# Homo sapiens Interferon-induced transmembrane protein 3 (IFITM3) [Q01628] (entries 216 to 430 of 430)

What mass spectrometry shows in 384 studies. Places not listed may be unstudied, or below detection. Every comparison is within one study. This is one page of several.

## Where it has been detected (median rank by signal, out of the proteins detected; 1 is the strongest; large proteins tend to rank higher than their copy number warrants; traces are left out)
• SW620 cells  no. 4600 of 6800 (1 study)
• HT-1080 cells  no. 5300 of 8900 (1 study)
• cardiac endothelial cells  no. 5200 of 8400 (1 study)
• lung endothelial cells  no. 5200 of 8500 (1 study)
• aortic endothelial cells  no. 5400 of 8600 (1 study)
• melanoma cells  no. 5000 of 7400 (1 study)
• brain endothelial cells  no. 5400 of 8500 (1 study)
• colon organoids  no. 5100 of 7500 (1 study)
• SNU-C5 cells (Homo sapiens with Escherichia coli)  no. 5700 of 9100 (1 study)
• iPSC-derived retinal pigment epithelium  no. 5300 of 7600 (1 study)
• embryoid bodies  no. 6000 of 9500 (1 study)
• blood outgrowth endothelial cells  no. 5600 of 8300 (1 study)
• SNU-C5 cells  no. 5500 of 8000 (1 study)

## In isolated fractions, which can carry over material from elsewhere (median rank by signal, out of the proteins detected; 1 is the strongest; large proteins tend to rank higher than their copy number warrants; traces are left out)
• vascular smooth muscle cells, extracellular vesicles  no. 30 of 3900 (1 study)
• SK-N-AS cells, plasma membrane  no. 39 of 4400 (1 study)
• ascites, extracellular vesicles  no. 39 of 1500 (1 study)
• BEAS-2B cells, cytoplasm  no. 140 of 3800 (1 study)
• MRC-5 cells, membranes  no. 140 of 2800 (1 study)
• iPSC-derived astrocytes, extracellular vesicles  no. 190 of 2700 (1 study)
• myoblasts, membranes  no. 280 of 3000 (1 study)
• placental mesenchymal stromal cells, extracellular vesicles  no. 170 of 880 (1 study)
• MIHA cells, extracellular vesicles  no. 270 of 1800 (1 study)
• cerebral cortex, microvessels  no. 530 of 6100 (1 study)
• MCF10A cells, extracellular vesicles  no. 320 of 2100 (1 study)
• NLF cells, plasma membrane  no. 500 of 4300 (1 study)
• breast fibroblasts, extracellular vesicles  no. 300 of 1100 (1 study)
• DOK cells, migrasomes  no. 500 of 2300 (1 study)
• engineered vascular tissue, soluble extract  no. 950 of 8100 (1 study)
• BEAS-2B cells, nucleus  no. 630 of 3600 (1 study)
• MDA-MB-231 cells, extracellular vesicles  no. 510 of 2100 (1 study)
• HCT116 cells, membranes  no. 710 of 3800 (1 study)
• PNT2 cells, membranes  no. 660 of 3000 (1 study)
• trophectoderm stem cells, extracellular vesicles  no. 580 of 2300 (1 study)
• K562 cells, mitochondria soluble fraction  no. 640 of 2200 (1 study)
• SW480 cells, culture medium  no. 1000 of 5100 (1 study)
• rhabdomyosarcoma cells, membranes  no. 940 of 4500 (1 study)
• amniotic fluid, extracellular vesicles  no. 880 of 3400 (1 study)
• LS1034 cells, culture medium  no. 1500 of 5700 (1 study)
• glioblastoma cells, mitochondria-associated membranes  no. 1900 of 7500 (1 study)

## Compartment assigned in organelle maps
• nucleus (UniProt gives cell membrane and late endosome membrane)  NCI-H727 cells
• Golgi apparatus, including endosome and lysosome  HCC827 cells
• lysosome  liver
• plasma membrane  SGBS preadipocytes

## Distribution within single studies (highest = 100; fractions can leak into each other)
• pleura cancer cell lines 100, pancreas cancer cell lines 71, upper aerodigestive tract cancer cell lines 58, urinary tract cancer cells 51, down to bone cancer cell lines 11
• hepatic stellate cells 100, liver sinusoidal endothelial cells 57, Kupffer cells 34, hepatocytes 20
• foreskin fibroblasts 100, embryonic stem cells 49, embryoid bodies 39
• SET-2 cells 100, Kasumi-1 cells 57, UT-7 cells 33, KG-1 cells 31, down to MM6 cells 4
• SK-MEL-3 cells 100, RPMI-7951 cells 67, SK-MEL-1 cells 21, A375 cells 17, down to G-361 cells 2
• SUP-B15 cells 100, RCH-ACV cells 95, COG-LL-356h cells 92, COG-LL-402h cells 83, down to RPMI-8402 cells 30
• KYSE-270 cells 100, SU.86.86 cells 49
• PNT2 cells membranes 100
• CAL-33 cells 100, SK-N-AS cells 53, Jurkat cells 28, HEK293T cells 17
• stromal vascular fraction 100, white adipose tissue 39, adipocytes 8
• SNU-387 cells 100, PLC/PRF/5 cells 77, HLF cells 75, SNU-182 cells 61, down to HuH-6 cells 8
• PANC-1 cells 100, Panc 10.05 cells 95, SW1990 cells 77, MIA PaCa-2 cells 40, down to HPAC cells 12
• GAMG cells 100, RKO cells 53, MCF7 cells 28, HepG2 cells 13, down to Jurkat cells 2
• SNU-387 cells 100, PLC/PRF/5 cells 78, HLF cells 75, SNU-182 cells 62, down to Huh-6 cells 9
• NCI-H1975 cells culture medium 100, NCI-H1437 cells culture medium 22, NCI-H23 cells culture medium 22
• CaOV3 cells 100, OVSAHO cells 73, A2780 cells 47, KURAMOCHI cells 30, down to NIH:OVCAR-3 cells 3
• fractions of neural stem cells: nucleus 100, whole 60, cytosol 45
• fractions of MDA-MB-231 cells: small extracellular vesicles 100, blebbisomes 75, motile vesicles 56, large extracellular vesicles 34

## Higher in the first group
• 6 Gy irradiation (48 h) vs untreated, in PBRM1 knockout cells, in human 1BR3-hTERT immortalized fibroblasts: 2× (n=2)
• tunicamycin vs untreated, in parental cells, in human A375 melanoma cells: 2.1× (n=3, technical repeats)
• gemcitabine (20 nM, 24 h) vs untreated, in human A375 melanoma cells: 1.6× (n=3)
• CR-1-31-B (10 nM, 36 h) vs DMSO, in human A375 melanoma cells: 3.2× (n=4)
• IFNα (500 U/ml, 16 h) vs no IFNα, in V5-EGFP expressing cells, in human A549 cells expressing doxycycline-induced V5-tagged proteins: quantified only in EGFP IFN (n=3)
• interferon alpha (500 U/mL, 16 h) vs untreated, in eGFP-expressing cells, in human A549 cells with doxycycline-induced expression of a V5-tagged protein: quantified only in eGFP IFN (n=3)
• influenza A virus infection (18 h) vs mock, in human A549 cells: 1.5× (n=3)
• 3D culture vs 2D adherent culture, control shGFP cells, in human A673 Ewing sarcoma cells: 1.3× (n=3)
• nsp15 H235A EndoU mutant vs wild-type SARS-CoV-2 (48 h), in human stem cell-derived lung alveolar type II epithelial cells: 2.3× (n=3)
• nsp15 H235A EndoU mutant vs wild-type SARS-CoV-2 (72 h), in human stem cell-derived lung alveolar type II epithelial cells: 2.7× (n=3)
• nsp15 K290A EndoU mutant vs wild-type SARS-CoV-2 (72 h), in human stem cell-derived lung alveolar type II epithelial cells: 3.6× (n=3)
• term vs second trimester gestation, in extracellular vesicles isolated from human amniotic fluid: 11× (n=6)
• interferon gamma vs untreated, in human blood outgrowth endothelial cells grown in culture: 2.6× (n=3)
• 7 days storage vs immediate processing, citrate tube, in large extracellular vesicles isolated from blood plasma of healthy adults: quantified only in Citrate 7 d (n=3)
• interferon gamma vs untreated, in cultured human brain endothelial cells: 3× (n=3)
• colorectal cancer tumor vs adjacent normal tissue, in colon tissue from colorectal cancer patients: 2.7× (n=45)
• 1% O2 vs 20% O2 for 7 days, in primary human coronary artery endothelial cells cultured for 7 days: 4.6× (n=5)
• Torin plus ATR inhibitor vs Torin alone, in cultured human cells (FamC set): 1.8× (n=4)
• HSV-1 infection 36 h vs 0 h, in human gingival fibroblasts cultured in vitro: 1.6× (n=3)
• HSV-1 infection 48 h vs 0 h, in human gingival fibroblasts cultured in vitro: 2.4× (n=3)
• HSV-1 infection 72 h vs 0 h, in human gingival fibroblasts cultured in vitro: 2.2× (n=3)
• alternative oxidase expression vs none, in COX4I1/COX4I2 knockout cells, in human HEK293 cells: 2.1× (n=3, technical repeats)
• alternative oxidase expression vs none, in COX6B1 knockout cells, in human HEK293 cells: 4× (n=3, technical repeats)
• AOX expression in COX6B1 knockout vs COX6B1 knockout, in human HEK293 cells: 4.2× (n=3)
• PRMT6 knockout vs none, both in JMJD5 knockout cells, in human HepG2 cells: 2.2× (n=3)
• HCMV infection (48 h) vs mock, in wild-type cells, in human HFF-1 foreskin fibroblasts: 2.4× (n=4)
• HCMV infection (48 h) vs mock, in ZAP knockout cells, in human HFF-1 foreskin fibroblasts: 2× (n=4)
• HCMV infection (72 h) vs mock, in ZAP knockout cells, in human HFF-1 foreskin fibroblasts: 2× (n=4)
• MG132 (from 2 h after infection) vs no MG132, in vaccinia virus infection at 12 h, in human HFFF-TERT fibroblasts: 2.6× (n=3)
• Torin2 (24 h) vs DMSO, in human HMC3 microglial cells: 4.5× (n=3)
• 10 µM DUBTAC A1 (48 h) vs DMSO, in human Huh7 cells: 1.7× (n=3)
• 1 mM FAC vs untreated, in human Huh7 hepatoma cells: 1.6× (n=4)
• 10 mM FAC vs untreated, in human Huh7 hepatoma cells: 2.9× (n=4)
• 1 mM FAC with copper vs untreated, in human Huh7 hepatoma cells: 1.8× (n=4)
• 10 mM FAC with copper vs untreated, in human Huh7 hepatoma cells: 2.3× (n=4)
• interferon gamma vs untreated, in cultured human umbilical vein endothelial cells: 2.3× (n=3)
• lesional vs non-lesional skin of psoriasis patients, in laser-microdissected inner epidermis (excluding stratum corneum) of human skin biopsies: 3.5× (n=8)
• lesional psoriasis skin vs healthy control skin, in laser-microdissected inner epidermis (excluding stratum corneum) of human skin biopsies: 4.5× (n=8)
• passage 0 vs day 17 of differentiation, in human induced pluripotent stem cells differentiated into keratinocytes in culture: 4.6× (n=5)
• basal-out suspension culture vs Matrigel culture, both in differentiation medium for 6 days, in human jejunal enteroids derived from adult stem cells: 4.4× (n=4)
• apical-out suspension culture vs Matrigel culture, both in differentiation medium for 6 days, in human jejunal enteroids derived from adult stem cells: 1.9× (n=4)
• MYLIP knockdown vs non-targeting control, in lysosomes isolated by Lyso-IP from human K562 CRISPRi cells (total lysosomal extract): 1.6× (n=3)
• interferon gamma vs untreated, in cultured human liver endothelial cells: 2.4× (n=3)
• lung tumor vs normal tumor-adjacent tissue, in lung tissue of non-small cell lung cancer patients: 1.7× (n=25)
• co-culture with neural progenitor cells vs spheroids alone, in human MCF-7 breast cancer cells FACS-sorted from 3D spheroids: 2.5× (n=4)
• Melbourne Medium vs conventional DMEM, both in 2D culture, in human MCF-7 breast cancer cells: 2× (n=4)
• PLXNB2 siRNA knockdown vs control siRNA, both as clusters, in human MDA-MB-231 breast cancer cells: 2.8× (n=3)
• CD44 siRNA knockdown vs control, in human MDA-MB-231 breast cancer cells: 1.5× (n=3)
• CD44 siRNA knockdown vs control, in human MDA-MB-468 breast cancer cells: 1.4× (n=3)
• radioresistant OE33R vs parental radiosensitive OE33P, in human OE33 oesophageal adenocarcinoma cells: 1.8× (n=4)
• PC3 prostate cancer cells vs benign RWPE-1 cells, both in MEM, in human PC3 prostate cancer cells vs human RWPE-1 benign prostate epithelial cells: 3.2× (n=3)
• JNJ-64619178 plus indisulam (96 h) vs DMSO, in human PSN1 pancreatic cancer cells: 1.8× (n=8)
• differentiation for 10 days vs undifferentiated, wild type, in human SH-SY5Y neuroblastoma cells: 3.2× (n=3)
• IFNγ priming vs no priming, both infected with EPEC-0 for 2 h, in human SNU-C5 colorectal cancer cells: 2× (n=2)
• heat-inactivated MVA (12 h) vs mock-infected (12 h), in PMA-differentiated human THP-1 macrophages: 3.1× (n=2)
• M1-like polarization (IFN-gamma + LPS) vs M0 macrophages, in PMA-differentiated human THP-1 macrophages: 2.5× (n=3)
• tRNALeu(TAA) transfection vs no tRNA, both with 100 nM camptothecin, in human TOV-112D ovarian cancer cells treated with transfection reagent: quantified only in CPT + tRNALeu (n=3)
• chloroquine vs untreated, both in MAP1LC3B knockout, in small extracellular vesicles from human triple-negative breast cancer cells: 1.5× (n=2)
• temozolomide for 13 days vs untreated, in human U251 glioblastoma cells under continuous temozolomide treatment: 1.7× (n=5)

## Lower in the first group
• 22Rv1 prostate cancer cells vs benign RWPE-1 cells, both in MEM, in human 22Rv1 prostate cancer cells vs human RWPE-1 benign prostate epithelial cells: 4.7× (n=3)
• thalidomide-degrader-resistant vs parental, in human A1847 ovarian cancer cells: 3.4× (n=4)
• riboflavin-deficient vs 1 µM riboflavin medium, 144 h, in human A375 melanoma cells: 1.8× (n=5)
• adrenocortical tumour vs normal adrenal tissue, in adrenal gland tissue from children: 2.4× (n=32)
• LPS (24 h) vs untreated, in differentiated polarized monolayers of human ARPE-19 cells: 1.9× (n=3)
• DZNep vs vehicle, mock-infected, in primary normal human bronchial epithelial cells (NHBE) grown in culture: 1.5× (n=6)
• doxycycline-induced EWSR1-FLI1 knockdown vs untreated, in human CHLA-10 Ewing sarcoma cells with doxycycline-inducible EWSR1-FLI1 shRNA: 1.8× (n=3)
• cortical organoids (IDMA medium) vs undifferentiated iPSCs, in 10-week cortical organoids differentiated from human induced pluripotent stem cells vs human induced pluripotent stem cells (UCLiOO017-A-1 line): quantified only in iPSC (n=3)
• 14 days of differentiation (PBS) vs undifferentiated, in human neural stem cells differentiated in culture for 14 days vs human neural stem cells in culture: 3.3× (n=3)
• polychromatophilic stage vs late basophilic stage, in FACS-sorted erythroid cells from in vitro differentiation of human CD34+ hematopoietic stem and progenitor cells: 2.3× (n=4)
• doxycycline-induced EWSR1-FLI1 knockdown vs untreated, in human EW-22 Ewing sarcoma cells with doxycycline-inducible EWSR1-FLI1 shRNA: 1.7× (n=3)
• 5 µM FRB44 vs untreated, in patient-derived GNS166 glioma stem cells cultured as adherent neural stem cell cultures: 1.7× (n=4)
• 5 µM FRB56 vs untreated, in patient-derived GNS166 glioma stem cells cultured as adherent neural stem cell cultures: 2.6× (n=4)
• filaggrin shRNA knockdown vs scrambled shRNA control, in human HaCaT keratinocyte cells transduced with lentiviral shRNA: 2× (n=4)
• gefitinib-resistant HCC827/GR vs parental HCC827, in human HCC827 lung adenocarcinoma cells: 4.4× (n=3)
• auranofin vs untreated control, in human HCT116 colorectal carcinoma cells: 1.8× (n=3)
• COX6B1 knockout vs wild type, in human HEK293 cells: 2.4× (n=3)
• ATP5F1B knockout vs wild type, in human HEK293 cells: 1.5× (n=3)
• hypoxia (1% O2, 1 week) vs normoxia (21% O2), in human HEK293 wild-type cells: 1.6× (n=3)
• 14 days on 2D polystyrene vs day 0, in CD34-positive hematopoietic stem cells from mobilized peripheral blood of healthy donors, expanded in vitro: 5.5× (n=4)
• 14 days on 3D PDMS scaffolds vs day 0, in CD34-positive hematopoietic stem cells from mobilized peripheral blood of healthy donors, expanded in vitro: 4.3× (n=4)
• serum-free substitute vs fetal bovine serum at seeding, 1 week culture, in 3D spheroids of primary human hepatocytes: 1.6× (n=4)
• JMJD5 knockout vs wild type, in human HepG2 cells: 1.7× (n=3)
• vaccinia virus 18 h vs 18 h mock, in human HFFF-TERT fibroblasts: 2.6× (n=3)
• replicative senescent vs proliferative, both ATP-supplemented, in NP-40-insoluble fraction of human IMR90 lung fibroblasts: 1.8× (n=4)
• hydrogen peroxide (2 h, lysed 24 h later) vs untreated, in proliferative early-passage human IMR90 lung fibroblasts: 1.5× (n=3)
• day 1 vs day 0 of neuronal differentiation, in H9 human embryonic stem cells differentiating into induced neurons by NGN2 induction: 2× (n=2)
• day 2 vs day 0 of neuronal differentiation, in H9 human embryonic stem cells differentiating into induced neurons by NGN2 induction: 5× (n=2)
• day 4 vs day 0 of neuronal differentiation, in H9 human embryonic stem cells differentiating into induced neurons by NGN2 induction: 5.7× (n=2)
• day 6 vs day 0 of neuronal differentiation, in H9 human embryonic stem cells differentiating into induced neurons by NGN2 induction: 6.8× (n=2); this study has 3 more such comparisons
• day 7 of neuronal induction vs undifferentiated iPSCs, in human iPSC-derived cells carrying doxycycline-inducible NGN2, cultured feeder-free: 44× (n=3)
• day 14 of neuronal induction vs undifferentiated iPSCs, in human iPSC-derived cells carrying doxycycline-inducible NGN2, cultured feeder-free: 21× (n=3)
• iPSC 201B7 vs parental dermal fibroblasts, in human induced pluripotent stem cells 201B7 vs human dermal fibroblasts HDF1388 in culture: 2.9× (n=3)
• aneurysm tissue without thrombus vs control aorta, in infrarenal abdominal aorta tissue from human adults: 1.5× (n=5)
• day 17 of differentiation vs day 0, in human induced pluripotent stem cells differentiated into keratinocytes in culture: 2.5× (n=5)
• day 3 of neuronal differentiation vs undifferentiated iPSCs, in human KOLF2.1J iPSCs differentiated into neurons in culture: 10× (n=5)
• hepatocellular carcinoma vs intrahepatic cholangiocarcinoma on normal liver, in fresh-frozen tumour tissue from patients with liver or bile duct cancers: 2.7× (n=6)
• LNCaP prostate cancer cells vs benign RWPE-1 cells, both in MEM, in human LNCaP prostate cancer cells vs human RWPE-1 benign prostate epithelial cells: 3.3× (n=3)
• 10 nM R1881 vs ethanol vehicle, in human LNCaP cells grown in charcoal-stripped serum medium: 1.5× (n=3)
• day 15 of differentiation vs day 0, wild type, in human LUHMES cells differentiated towards neurons in culture: 3.3× (n=3)
• long-term estrogen-deprived (LTED) vs parental, both serum-starved and unstimulated, in human MCF7 breast cancer cells: 9.5× (n=3)
• tamoxifen-resistant (TAMR) vs parental, both serum-starved and unstimulated, in human MCF7 breast cancer cells: 8.2× (n=3)
• long-term estrogen-deprived (LTED) cells in their own estrogen-free medium vs parental cells in normal medium, in human MCF7 breast cancer cells: 12× (n=3)
• tamoxifen-resistant (TAMR) cells with 4-hydroxytamoxifen vs parental cells in normal medium, in human MCF7 breast cancer cells: 7.8× (n=3)
• long-term estrogen deprivation vs parental regular medium, in human MCF7 breast cancer cells: 8.4× (n=3)
• Melbourne Medium vs conventional DMEM, both in 2D culture, in human MDA-MB-231 breast cancer cells: 2.4× (n=4)
• M2a (M-CSF, then IL-4 and IL-13) vs M1 (GM-CSF, then LPS and IFN-γ), in primary human monocyte-derived macrophages differentiated in vitro from blood CD14+ monocytes: quantified only in M1 (n=4)
• compound T (48 h) vs DMSO, in human NCI-H660 cells: 1.6× (n=3)
• acinar cell carcinoma vs normal, in formalin-fixed paraffin-embedded pancreas tissue from people: 5.4× (n=9)
• pancreatoblastoma vs normal, in formalin-fixed paraffin-embedded pancreas tissue from people: 2.8× (n=9)
• JWJ-01-306 (3 days) vs DMSO, in human pancreatic ductal adenocarcinoma cells: 1.6× (n=3)
• sotorasib plus JWJ-01-306 vs sotorasib alone (3 days), in human pancreatic ductal adenocarcinoma cells: 2.4× (n=3)
• JWJ-01-306 (5 days) vs DMSO, in human pancreatic ductal adenocarcinoma cells: 1.9× (n=3)
• doxycycline-induced EWSR1-FLI1 knockdown vs untreated, in human POE Ewing sarcoma cells with doxycycline-inducible EWSR1-FLI1 shRNA: 1.9× (n=3)
• olaparib plus abiraterone (24 h) vs untreated, in patient-derived organoids from metastatic prostate cancer (line B110L): 1.8× (n=2)
• rosiglitazone vs DMSO (4 days), in in vitro differentiated human SGBS adipocytes: 1.5× (n=4)
• 10 µM BPS vs DMSO (4 days), in in vitro differentiated human SGBS adipocytes: 1.7× (n=4)
• 10 µM TBBPA vs DMSO (4 days), in in vitro differentiated human SGBS adipocytes: 1.6× (n=4)
• 10 µM TBBPS vs DMSO (4 days), in in vitro differentiated human SGBS adipocytes: 2.4× (n=4); this study has 3 more such comparisons
• synovial sarcoma vs undifferentiated pleomorphic sarcoma, in formalin-fixed paraffin-embedded soft tissue sarcoma tumours from patients: 1.7× (n=8)
• PMA-differentiated M0 macrophages vs undifferentiated THP-1 monocytes, in PMA-differentiated human THP-1 macrophages vs human THP-1 cells: 1.5× (n=3)
• 2% DMSO vs N2B27 medium without DMSO, in human naive pluripotent stem cells differentiated in 2D culture toward trophectoderm: 2×
• 10 µM ALGERNON (72 h) vs untreated, in human U251 glioblastoma cells: 1.8× (n=3)
• TBXT-inhibiting DARPin D4 vs control DARPin E3_5, both with non-targeting sgRNA, in human UM-Chor1 chordoma cells expressing Cas9: 3.6× (n=3)
• TBXT-inhibiting DARPin D4 vs control DARPin E3_5, both with IGFBP3 knockout, in human UM-Chor1 chordoma cells expressing Cas9: 2.4× (n=3)

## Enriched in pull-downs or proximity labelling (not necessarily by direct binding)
• V5-FFAR2 pull-down vs V5-EGFP pull-down, both after IFNα, in anti-V5 pull-downs from human A549 cells expressing doxycycline-induced V5-tagged proteins: quantified only in FFAR2 IFN (n=3)
• TMEM192-3xHA vs TMEM192-2xFLAG IP, in TECPR2 mutant cells, in lysosome immunoprecipitations from human 293T cells expressing tagged TMEM192: 12× (n=4)
• Flag-UBL3 pull-down vs Flag empty vector, in anti-FLAG pull-downs from human MDA-MB-231 cells: quantified only in Flag-UBL3 (n=3)
• Flag-UBL3 pull-down vs Flag-UBL3 C113/114A mutant pull-down, in anti-FLAG pull-downs from human MDA-MB-231 cells: quantified only in Flag-UBL3 (n=3)
• TYK2-TurboID vs TurboID-GFP-NES, both with IFN-α2 for 20 min, in streptavidin pull-downs of biotinylated proteins from human MRC-5/hTERT lung fibroblasts expressing TurboID fusions: quantified only in TYK2 20 min (n=3)
• TYK2-TurboID vs TurboID-GFP-NES, both with IFN-α2 for 120 min, in streptavidin pull-downs of biotinylated proteins from human MRC-5/hTERT lung fibroblasts expressing TurboID fusions: quantified only in TYK2 120 min (n=3)
• 673A-Ald probe pull-down vs DMSO no-probe control, in streptavidin pull-downs from human cells with doxycycline-induced NRAS Q61R expression after 14 days of senescence induction: quantified only in 673A-Ald probe (n=4)
• 673A-MA probe pull-down vs DMSO no-probe control, in streptavidin pull-downs from human cells with doxycycline-induced NRAS Q61R expression after 14 days of senescence induction: quantified only in 673A-MA probe (n=4)
• PP-2 probe (5 µM) vs null probe (20 µM), in biotin-azide Neutravidin pull-downs of photo-crosslinked probe-labelled proteins from human SJSA-1 cells: quantified only in PP-2 probe (n=4)

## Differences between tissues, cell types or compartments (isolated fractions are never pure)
• primary adipocytes vs stromal vascular fraction, in Homo sapiens: 13× lower (n=7)
• EV-rich SEC fraction vs bulk protein SEC fraction, in Homo sapiens ascites: 24× higher (n=12)
• density fraction 7 (mitochondria-enriched EVs) vs fraction 4 (endo-lysosomal-enriched EVs), in extracellular vesicles isolated by density gradient from postmortem brain tissue of individuals with Alzheimer's disease: 2.7× lower (n=8)
• density fraction 8 vs fraction 1, in extracellular vesicles isolated by density gradient from postmortem brain tissue of individuals with Alzheimer's disease: 4.7× lower (n=5)
• isolated cerebral vessels vs bulk cortical tissue, in cortical brain tissue of healthy adult humans: 53× higher (n=4)
• FOXJ1-positive vs FOXJ1-negative epithelium, in laser-microdissected epithelial cells from human fallopian tube lesions and high-grade serous carcinoma: 1.7× lower (n=25)
• foreskin fibroblasts vs H9 embryonic stem cells, in Homo sapiens: 2× higher (n=3)
• HCT116 vs HCT15 cells, both with BSA vehicle, in Homo sapiens: 3.5× lower (n=6)
• hepatic stellate cells vs hepatocytes, in Homo sapiens: 5.2× higher (n=3)
• HepG2 cells vs PH5CH hepatocytes, in Homo sapiens: 1.6× lower (n=3)
• HUVECs vs iPSCs, in Homo sapiens: 3.7× higher (n=3)
• hiPS cells vs HEK293 cells, both carrying inducible KRAB-dCas9, in Homo sapiens: 270× higher (n=3)
• KURAMOCHI vs OVSAHO cells, in Homo sapiens: 2.4× lower (n=6)
• KURAMOCHI vs NIHOVCAR3 cells, in Homo sapiens: 8.8× higher (n=6)
• KURAMOCHI vs CAOV3 cells, in Homo sapiens: 3.3× lower (n=6)
• liver sinusoidal endothelial cells vs hepatocytes, in Homo sapiens: 2.9× higher (n=3)
• MoVes vs small EVs, in extracellular vesicles from human MDA-MB-231 breast cancer cells: 1.7× lower (n=3)
• nucleus vs cytosol, in human neural stem cells: 2.2× higher (n=4)
• PC3 vs 22RV1 cells, both vehicle controls in full medium, in Homo sapiens: 2.5× lower (n=2)
• extracellular vesicles vs whole cell lysate, in Homo sapiens trophectoderm stem cells: 1.9× higher (n=6)
• whole adipose tissue vs stromal vascular fraction, in Homo sapiens: 2.4× lower (n=7)